## Canis lupus Target of myb1 membrane trafficking protein (TOM1)

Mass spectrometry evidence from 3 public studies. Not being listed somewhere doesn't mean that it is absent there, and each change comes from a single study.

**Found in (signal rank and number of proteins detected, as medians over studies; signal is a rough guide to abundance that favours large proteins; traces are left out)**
mammary tumor; no. 1200 of 2000 (1 study)
endothelial colony-forming cells; no. 3700 of 7200 (1 study)

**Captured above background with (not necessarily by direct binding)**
streptavidin pull-downs of APEX2 proximity-labelled proteins from MDCK-II cells; Pals1-APEX2-EGFP with H2O2 (0 min) vs no-peroxide control: quantified only in Pals1 0 min (n=3)